# GC-MS metabolite profile of wild-type mouse hindbrain at postnatal day 15

Whole hindbrains from 15-day-old wild-type C57BL/6N mice were homogenized and analysed by gas chromatography-mass spectrometry after derivatization, which suits sugars, organic acids, amino acids and sterols. These animals are the controls for the twitcher mouse model of Krabbe disease.

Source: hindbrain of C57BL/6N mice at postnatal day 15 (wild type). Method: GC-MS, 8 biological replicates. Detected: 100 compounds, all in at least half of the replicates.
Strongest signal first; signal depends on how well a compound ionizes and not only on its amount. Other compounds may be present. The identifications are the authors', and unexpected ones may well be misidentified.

| rank | compound | seen in |
| --- | --- | --- |
| 1 | Phosphate | 8/8 |
| 2 | Lactic acid | 8/8 |
| 3 | myo-Inositol | 8/8 |
| 4 | Aspartic acid | 8/8 |
| 5 | Glycine | 8/8 |
| 6 | Cholesterol | 8/8 |
| 7 | Alanine | 8/8 |
| 8 | Serine | 8/8 |
| 9 | Ascorbic acid | 8/8 |
| 10 | Glycerol | 8/8 |
| 11 | GABA | 8/8 |
| 12 | Phosphoethanolamine | 8/8 |
| 13 | SM 18:1;O2/18:0 | 8/8 |
| 14 | Urea | 8/8 |
| 15 | Glucose 6-phosphate | 8/8 |
| 16 | Ethanolamine | 8/8 |
| 17 | Malic acid | 8/8 |
| 18 | Pyrophosphate | 8/8 |
| 19 | Glycerol 3-phosphate | 8/8 |
| 20 | Cystathionine | 8/8 |
| 21 | Citric acid | 8/8 |
| 22 | Oleic acid | 8/8 |
| 23 | Taurine | 8/8 |
| 24 | Fructose 6-phosphate | 8/8 |
| 25 | Uracil | 8/8 |
| 26 | SM with a 16:0 acyl chain | 8/8 |
| 27 | 3-Hydroxybutyric acid | 8/8 |
| 28 | Desmosterol | 8/8 |
| 29 | Inositol 1-phosphate | 8/8 |
| 30 | Mannose 6-phosphate | 8/8 |
| 31 | trans-4-Hydroxyproline | 8/8 |
| 32 | Cysteine | 8/8 |
| 33 | Adenine | 8/8 |
| 34 | scyllo-Inositol | 8/8 |
| 35 | Putrescine | 8/8 |
| 36 | Fumaric acid | 8/8 |
| 37 | Ribulose 5-phosphate or Xylulose 5-phosphate | 8/8 |
| 38 | 2-Pyrrolidinone | 8/8 |
| 39 | 2-Aminobutyric acid | 8/8 |
| 40 | Glucose | 8/8 |
| 41 | Ornithine | 8/8 |
| 42 | cis-Vaccenic acid | 8/8 |
| 43 | Lathosterol | 8/8 |
| 44 | Methylphosphate | 8/8 |
| 45 | Hypotaurine | 8/8 |
| 46 | Mannose | 8/8 |
| 47 | 7beta-Hydroxycholesterol | 8/8 |
| 48 | beta-Alanine | 8/8 |
| 49 | 2-Hydroxyglutaric acid | 8/8 |
| 50 | MG 16:0 | 8/8 |
| 51 | Fructose | 8/8 |
| 52 | Homoserine | 8/8 |
| 53 | Ribose 5-phosphate | 8/8 |
| 54 | MG 18:0 | 8/8 |
| 55 | 7alpha-Hydroxycholesterol | 8/8 |
| 56 | Campesterol | 8/8 |
| 57 | Dehydroascorbic acid | 8/8 |
| 58 | Dihydrouracil | 8/8 |
| 59 | 1,6-Anhydroglucose | 8/8 |
| 60 | Ribose | 8/8 |
| 61 | Maltose | 8/8 |
| 62 | Maltotriose | 7/8 |
| 63 | Oxalic acid | 8/8 |
| 64 | 2-Hydroxybutyric acid | 8/8 |
| 65 | Arabinose | 8/8 |
| 66 | 1,5-Anhydroglucitol | 8/8 |
| 67 | Inositol phosphate | 8/8 |
| 68 | Dimethylglycine | 8/8 |
| 69 | DG 16:0_16:0 | 8/8 |
| 70 | Sarcosine | 8/8 |
| 71 | Glycerol 2-phosphate | 8/8 |
| 72 | Sorbitol | 8/8 |
| 73 | Ribitol | 8/8 |
| 74 | Erythronic acid (tentative) | 8/8 |
| 75 | Erythritol | 8/8 |
| 76 | Glycerophosphoethanolamine | 7/8 |
| 77 | Lanosterol | 8/8 |
| 78 | UDP-galactose | 8/8 |
| 79 | 5-Hydroxyindoleacetic acid | 8/8 |
| 80 | Allantoin | 8/8 |
| 81 | Cysteinylglycine | 7/8 |
| 82 | 3-Phosphoglyceric acid | 8/8 |
| 83 | 2-Aminoadipic acid | 8/8 |
| 84 | Glyceric acid | 8/8 |
| 85 | Phosphoserine | 7/8 |
| 86 | Sedoheptulose 7-phosphate | 8/8 |
| 87 | Xylonic acid | 8/8 |
| 88 | Glucaric acid | 8/8 |
| 89 | Mannitol | 8/8 |
| 90 | Phosphoglycolic acid | 7/8 |
| 91 | Arabitol | 8/8 |
| 92 | Lignoceric acid | 8/8 |
| 93 | Ribulose | 8/8 |
| 94 | Uric acid | 8/8 |
| 95 | allo-Threonine | 8/8 |
| 96 | N-Acetylglucosamine | 4/8 |
| 97 | Xylose | 4/8 |
| 98 | Xylulose | 8/8 |
| 99 | Dihydroxyacetone | 7/8 |
| 100 | alpha-Tocopherol | 5/8 |

Phosphate, lactate and myo-inositol dominate; lactate and free phosphate climb quickly in brain after death, so they also reflect handling time. Cholesterol, the main lipid of myelin, is abundant, and its precursor desmosterol is readily detected, consistent with active cholesterol synthesis at this age.